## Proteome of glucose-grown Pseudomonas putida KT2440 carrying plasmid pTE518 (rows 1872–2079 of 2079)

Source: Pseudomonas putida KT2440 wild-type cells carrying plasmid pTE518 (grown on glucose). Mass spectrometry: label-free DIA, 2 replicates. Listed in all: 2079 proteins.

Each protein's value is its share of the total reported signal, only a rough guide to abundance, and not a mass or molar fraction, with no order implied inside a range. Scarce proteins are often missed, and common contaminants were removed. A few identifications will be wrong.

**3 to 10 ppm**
aapM (General amino acid ABC transporter, permease protein) [Q88NB3]; aat (Leucyl/phenylalanyl-tRNA--protein transferase) [Q88FS7]; agmR (DNA-binding response regulator AgmR) [Q88JI4]; cioB (Ubiquinol oxidase subunit II, cyanide insensitive) [Q88E18]; cobL (Precorrin-6Y C5,15-methyltransferase (Decarboxylating)) [Q88DJ5]; cspA-1 (Cold shock protein CspA) [Q88MP8]; cysT (Sulfate ABC transporter, permease protein) [Q88CL0]; dusA (tRNA-dihydrouridine(20/20a) synthase) [Q88KX0].
erpA (Iron-sulfur cluster insertion protein ErpA) [Q88QQ5]; flgF (Flagellar basal-body rod protein FlgF) [Q88ER7]; flgM (Negative regulator of flagellin synthesis FlgM) [Q88EQ8]; fliA (RNA polymerase sigma factor FliA) [Q88EW1]; fruA (Phosphotransferase system, fructose-specific IIBC component) [Q88PQ3]; gacS (Histidine kinase) [Q88MC3]; gatC (Aspartyl/glutamyl-tRNA(Asn/Gln) amidotransferase subunit C) [Q88PB8]; hglS (2-oxoadipate dioxygenase/decarboxylase) [Q88CC1].
holB (DNA polymerase III, delta prime subunit) [Q88LG7]; hrpB (ATP-dependent helicase HrpB) [Q88DQ1]; hutG (Formiminoglutamase) [Q88D00]; lexA1 (LexA repressor 1) [P0A153]; mtnA (Methylthioribose-1-phosphate isomerase) [Q88M09]; mutL (DNA mismatch repair protein MutL) [Q88DD1]; nasT (Response regulator NasT) [Q88L42]; nicR (HTH-type transcriptional repressor NicR) [Q88FY0].
pcaF (Beta-ketoadipyl CoA thiolase PcaF) [Q88N39]; pcaJ (3-oxoadipate CoA-transferase subunit B) [P0A101]; pdxA (4-hydroxythreonine-4-phosphate dehydrogenase) [Q88QT5]; phaL (Ring-opening enzyme) [Q88HT3]; pilG (Type IV pili response regulator PilG) [Q88D36]; plsY (Glycerol-3-phosphate acyltransferase) [Q88QU5]; PP_0023 (Uncharacterized protein) [Q88RV6]; PP_0076 (Glycine betaine-binding protein, putative) [Q88RQ3].
PP_0280 (Amino acid ABC transporter, permease protein) [Q88R54]; PP_0307 (Lysozyme inhibitor LprI-like N-terminal domain-containing protein) [Q88R27]; PP_0310 (Oxidoreductase, FMN-binding) [Q88R24]; PP_0315 (Rieske 2Fe-2S family protein) [Q88R19]; PP_0345 (Heptose kinase WapP, putative) [Q88QY9]; PP_0375 (Prolyl oligopeptidase family protein) [Q88QV9]; PP_0408 (Hydrolase or acyltransferase) [Q88QT0]; PP_0488 (Oxidoreductase, short chain dehydrogenase/reductase family) [Q88QK2].
PP_0521 (Uncharacterized protein) [Q88QH2]; PP_0575 (Prepilin type IV endopeptidase peptidase domain-containing protein) [Q88QB9]; PP_0694 (Chromosome partitioning protein) [Q88Q04]; PP_0807 (Sigma-54 dependent transcriptional regulator) [Q88PP1]; PP_0870 (Glycine betaine/carnitine/choline ABC transporter, periplasmic binding protein, putative) [Q88PI0]; PP_0918 (3-beta hydroxysteroid dehydrogenase/isomerase family protein, putative) [Q88PD2]; PP_0938 (YhdP central domain-containing protein) [Q88PB2]; PP_0978 (DNA polymerase III subunit chi) [Q88P75].
PP_1026 (Peptidase, M23/M37 family) [Q88P27]; PP_1078 (ABC transporter, ATP-binding protein, putative) [Q88NX5]; PP_1162 (Glutathione S-transferase family protein) [Q88NP5]; PP_1198 (Transcriptional regulator, Cro/CI family) [Q88NK9]; PP_1209 (Cold-shock domain family protein) [Q88NJ8]; PP_1350 (Histidine kinase) [Q88N65]; PP_1492 (Sensor histidine kinase/response regulator) [Q88MS6]; PP_1497 (Transcriptional regulator, TetR family) [Q88MS2].
PP_1503 (DUF4398 domain-containing protein) [Q88MR6]; PP_1523 (Uncharacterized protein) [Q88MP7]; PP_1524 (rRNA large subunit methyltransferase A, putative) [Q88MP6]; PP_1531 (Glutathione-dependent thiol reductase) [Q88MP0]; PP_1648 (Uncharacterized protein) [Q88MC5]; PP_1660 (Sorbitol dehydrogenase) [Q88MB4]; PP_1806 (Arabinose 5-phosphate isomerase) [Q88LX1]; PP_1860 (Transcriptional regulator, MarR family) [Q88LR8].
PP_1878 (Uncharacterized protein) [Q88LQ1]; PP_1879 (Uncharacterized protein) [Q88LQ0]; PP_1941 (HTH tetR-type domain-containing protein) [Q88LJ1]; PP_2005 (CN hydrolase domain-containing protein) [Q88LD0]; PP_2094 (Nitrate-binding protein NasS, putative) [Q88L41]; PP_2109 (Uncharacterized protein) [Q88L26]; PP_2138 (DUF1653 domain-containing protein) [Q88L00]; PP_2216 (Acyl-CoA dehydrogenase family protein) [Q88KS3].
PP_2223 (Uncharacterized protein) [Q88KR7]; PP_2320 (L,D-TPase catalytic domain-containing protein) [Q88KH0]; PP_2347 (DNA-binding response regulator) [Q88KE3]; PP_2354 (Sensory box histidine kinase/response regulator) [Q88KD6]; PP_2368 (Oxidoreductase, aldo/keto reductase family) [Q88KC2]; PP_2436 (Transcriptional regulator, LysR family) [Q88K55]; PP_2507 (Oxidoreductase, short-chain dehydrogenase/reductase family) [Q88JY6]; PP_2680 (Aldehyde dehydrogenase family protein) [Q88JG9].
PP_2730 (Lipoprotein, putative) [Q88JB9]; PP_2736 (Amine oxidase domain-containing protein) [Q88JB3]; PP_2742 ((S)-ureidoglycine aminohydrolase cupin domain-containing protein) [Q88JA7]; PP_2884 (Transcriptional regulator, putative) [Q88IW5]; PP_2892 (Translocation and assembly module subunit TamA) [Q88IV7]; PP_2945 (Sensor histidine kinase/response regulator) [Q88IQ4]; PP_2951 (Transcriptional regulator, TetR family) [Q88IP8]; PP_2989 (Oxidoreductase, short chain dehydrogenase/reductase family) [Q88IL0].
PP_3024 (ATP-binding protein) [Q88IH5]; PP_3033 (Pyocin R2_PP, transcriptional repressor, CI/C2 family) [Q88IG6]; PP_3122 (CoA-transferase, subunit A, putative) [Q88I79]; PP_3237 (Universal stress protein family) [Q88HW6]; PP_3435 (cyclic-guanylate-specific phosphodiesterase) [Q88HC5]; PP_3448 (Bacteriophage receptor protein, putative) [Q88HB2]; PP_3534 (Transcriptional regulator, LysR family) [Q88H31]; PP_3593 (Amino acid ABC transporter, periplasmic amino acid-binding protein) [Q88GX4].
PP_3704 (Uncharacterized protein) [Q88GL7]; PP_3758 (Response regulator/sensor histidine kinase) [Q88GG6]; PP_3777 (Methyltransferase domain-containing protein) [Q88GE7]; PP_3802 (Cation ABC transporter, ATP-binding protein, putative) [Q88GC2]; PP_3896 (Transcriptional regulator, Cro/CI family) [Q88G30]; PP_3925 (Aminoglycoside phosphotransferase domain-containing protein) [Q88G01]; PP_3960 (Transcriptional regulator, TetR family) [Q88FW7]; PP_4047 (DUF1911 domain-containing protein) [Q88FP2].
PP_4109 (Uncharacterized protein) [Q88FI6]; PP_4148 (Peptide ABC transporter, permease protein) [Q88FE9]; PP_4223 (Diaminobutyrate-2-oxoglutarate transaminase) [Q88F75]; PP_4232 (Cytochrome c family protein) [Q88F66]; PP_4249 (KANL3/Tex30 alpha/beta hydrolase-like domain-containing protein) [Q88F50]; PP_4399 (Glutamine synthetase, putative) [Q88EQ4]; PP_4429 (Transcriptional regulator, GntR family) [Q88EM5]; PP_4503 (DNA-binding response regulator) [Q88EG2].
PP_4508 (Transcriptional regulator, AraC family) [Q88EF7]; PP_4520 (tRNA-uridine aminocarboxypropyltransferase) [Q88EE5]; PP_4540 (Hydrolase, alpha/beta fold family) [Q88EC6]; PP_4574 (VWA domain-containing protein) [Q88E92]; PP_4575 (Urea amidolyase-related protein) [Q88E91]; PP_4695 (Histidine kinase) [Q88DX3]; PP_4857 (Uncharacterized protein YhjG) [Q88DG8]; PP_4954 (Uncharacterized protein) [Q88D73].
PP_5101 (Oxygen-independent coproporphyrinogen III oxidase, putative) [Q88CS9]; PP_5198 (Tetrameric acyl-CoA thioesterase) [Q88CI3]; PP_5330 (Major facilitator family transporter) [Q88C53]; PP_5344 (Acetyltransferase, GNAT family) [Q88C39]; PP_5389 (Isoprenylcysteine carboxyl methyltransferase) [Q88BZ4]; PP_5401 (Uncharacterized protein) [Q88BY6]; purU-1 (Formyltetrahydrofolate deformylase) [Q88R07]; rlmN (Dual-specificity RNA methyltransferase RlmN) [Q88PK0].
tctD (Transcriptional regulatory protein TctD) [Q88MZ8]; ttcA (tRNA-cytidine(32) 2-sulfurtransferase) [Q88MD2]; xseA (Exodeoxyribonuclease 7 large subunit) [Q88P26].

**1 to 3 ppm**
cobC (Cobalamin biosynthesis protein CobC) [Q88M98]; fis (DNA-binding protein Fis) [Q88DK4]; flhA (Flagellar biosynthetic protein FlhA) [Q88EV8]; fliF (Flagellar M-ring protein) [Q88ET4]; folA (Dihydrofolate reductase) [Q88CP8]; hyuA (Hydantoin utilization protein A) [Q88H50]; kdpD (Histidine kinase) [Q88FD9]; kguK (2-ketogluconate kinase) [Q88HH9]; lpxH (UDP-2,3-diacylglucosamine hydrolase) [Q88IU7]; mgtC (Magnesium transporter, MgtC family) [Q88HV9]; nicB (Nicotinate dehydrogenase subunit B) [Q88FX8].
phrB (Deoxyribodipyrimidine photolyase) [Q88PV9]; PP_0097 (DNA-binding protein) [Q88RN2]; PP_0178 (Efflux transporter, membrane fusion protein, putative) [Q88RF2]; PP_0180 (Cytochrome c family protein) [Q88RF0]; PP_0244 (Thioesterase domain-containing protein) [Q88R89]; PP_0740 (Transcriptional regulator, MerR family) [Q88PV8]; PP_0830 (Acetyltransferase, GNAT family) [Q88PM0]; PP_0907 (RND efflux membrane fusion protein-related protein) [Q88PE3]; PP_1268 (HtrA suppressor protein sohA, putative) [Q88NE4]; PP_1356 (Methylated-DNA-[protein]-cysteine S-methyltransferase DNA binding domain-containing protein) [Q88N60]; PP_1585 (Antidote protein, putative) [Q88MI6].
PP_1695 (Sodium-solute symporter/sensory box histidine kinase/response regulator, putative) [Q88M79]; PP_1716 (Transcriptional regulator, Cro/CI family) [Q88M58]; PP_1971 (DUF1285 domain-containing protein) [Q88LG2]; PP_2027 (DUF7939 domain-containing protein) [Q88LA8]; PP_2153 (PilZ domain-containing protein) [Q88KY6]; PP_2164 (PilZ domain-containing protein) [Q88KX5]; PP_2175 (3-oxoacyl-(Acyl-carrier-protein) reductase, putative) [Q88KW4]; PP_2201 (Hydrolase, alpha/beta fold family) [Q88KT8]; PP_2277 (Uncharacterized protein) [Q88KL3]; PP_2318 (Lipase, GDSL family) [Q88KH2]; PP_2444 (Transcriptional regulator, LysR family) [Q88K48].
PP_2447 (Peptidase C39 family protein) [Q88K45]; PP_2484 (Transcriptional regulator, ArsR family) [Q88K09]; PP_2491 (ThiJ/PfpI family protein) [Q88K02]; PP_2501 (Phage integrase, putative) [Q88JZ2]; PP_2675 (Cytochrome c-type protein) [Q88JH4]; PP_2738 (Transcriptional regulator, putative) [Q88JB1]; PP_2893 (Translocation and assembly module TamB C-terminal domain-containing protein) [Q88IV6]; PP_3020 (Serine/threonine protein phosphatase, putative) [Q88IH9]; PP_3147 (Periplasmic polyamine-binding protein, putative) [Q88I54]; PP_3213 (ABC transporter, periplasmic binding component-related protein) [Q88HY9]; PP_3300 (Transcriptional regulator, tetR family) [Q88HQ3].
PP_3316 (Chaperone-associated ATPase, putative) [Q88HN7]; PP_3367 (Serine aminopeptidase S33 domain-containing protein) [Q88HJ0]; PP_3421 (Histidine kinase) [Q88HD9]; PP_3563 (SCP domain-containing protein) [Q88H02]; PP_3650 (MutT/nudix family protein) [Q88GR8]; PP_3692 (RecF/RecN/SMC N-terminal domain-containing protein) [Q88GM9]; PP_3968 (Histidine kinase) [Q88FW0]; PP_4017 (JmjC domain-containing protein) [Q88FR6]; PP_4056 (Endonuclease/exonuclease/phosphatase domain-containing protein) [Q88FN3]; PP_4063 (Long-chain-fatty-acid-CoA ligase, putative) [Q88FM6]; PP_4377 (Flagellin FlaG, putative) [Q88ES6].
PP_4396 (Flagellar biosynthesis protein FlgN) [Q88EQ7]; PP_4535 (DUF3732 domain-containing protein) [Q88ED0]; PP_4551 (Hydrolase, alpha/beta fold family) [Q88EB5]; PP_4556 (SnoaL-like domain-containing protein) [Q88EB0]; PP_4586 (M61 glycyl aminopeptidase) [Q88E80]; PP_4593 (DUF465 domain-containing protein) [Q88E73]; PP_4618 (Protein SirB1 N-terminal domain-containing protein) [Q88E50]; PP_4753 (N-methylproline demethylase, putative) [Q88DS0]; PP_4865 (Branched-chain amino acid ABC transporter, permease protein) [Q88DG0]; PP_5134 (G domain-containing protein) [Q88CP6]; PP_5300 (Transcriptional regulator, LysR family) [Q88C83].
PP_5322 (Metal ion transporter, putative) [Q88C61]; purN (Phosphoribosylglycinamide formyltransferase) [Q88MB0]; soxA (Sarcosine oxidase, alpha subunit) [Q88R09]; tauA (Taurine ABC transporter, periplasmic taurine-binding protein) [Q88RA0]; wbpZ (Glycosyl transferase WbpZ) [Q88LX5].

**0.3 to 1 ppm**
fleR (Response regulator FleR) [Q88ET2]; hemD (Uroporphyrinogen-III synthetase) [Q88RE4]; PP_0367 (Pyrroloquinoline quinone biosynthesis protein PqqE) [Q88QW7]; PP_0577 (DUF4136 domain-containing protein) [Q88QB7]; PP_3420 (Histidine kinase) [Q88HE0]; uppS (Ditrans,polycis-undecaprenyl-diphosphate synthase ((2E,6E)-farnesyl-diphosphate specific)) [Q88MH6].